Title: ZNF613, Zinc finger protein 613, Homo sapiens [Q6PF04]

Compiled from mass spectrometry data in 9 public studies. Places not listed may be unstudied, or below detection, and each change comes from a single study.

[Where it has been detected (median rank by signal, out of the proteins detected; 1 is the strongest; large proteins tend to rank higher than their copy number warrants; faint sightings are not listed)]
* prostate tumor orthograft (Homo sapiens with Mus musculus) | no. 2100 of 3100 (1 study)
* Merkel cell carcinoma xenograft tumor (Homo sapiens with Mus musculus) | no. 7200 of 11000 (1 study)

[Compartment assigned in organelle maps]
* nucleus | NCI-H1568 cells, NCI-H1975 cells

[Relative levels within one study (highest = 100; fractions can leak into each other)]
* HPB-ALL cells 100, MOLT-17 cells 94, MOLT-14 cells 85, SEM cells 80, down to TANOUE cells 34

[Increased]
* human Ff-I01 iPSCs differentiated into hepatocyte-like cells in 2D culture; day 7 of differentiation vs day 0 iPSCs: 1.9-fold (n=3)
* human Ff-I01 iPSCs differentiated into hepatocyte-like cells in 2D culture; day 9 of differentiation vs day 0 iPSCs: 2.3-fold (n=3)
* human Ff-I01 iPSCs differentiated into hepatocyte-like cells in 2D culture; day 11 of differentiation vs day 0 iPSCs: 2.9-fold (n=3)
* human Ff-I01 iPSCs differentiated into hepatocyte-like cells in 2D culture; day 13 of differentiation vs day 0 iPSCs: 4.1-fold (n=3); this study has 2 more such comparisons
* human SW1222 colorectal cancer cells; hypoxia vs normoxia, both at pH 7.4: quantified only in hypoxia pH 7.4 (n=3)

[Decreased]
* induced hepatocytes differentiated from human iPSCs in culture vs human induced pluripotent stem cells; induced hepatocytes vs iPSCs, both control: 2.9-fold (n=5)

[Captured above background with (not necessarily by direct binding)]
* anti-FLAG pull-downs from human HEK293T cells; FLAG-SCRIB pull-down vs control pull-down: quantified only in SCRIB bait (n=9)

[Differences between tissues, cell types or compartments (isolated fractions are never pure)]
* human neural stem cells; nucleus vs whole cell input: 1.6-fold higher (n=4)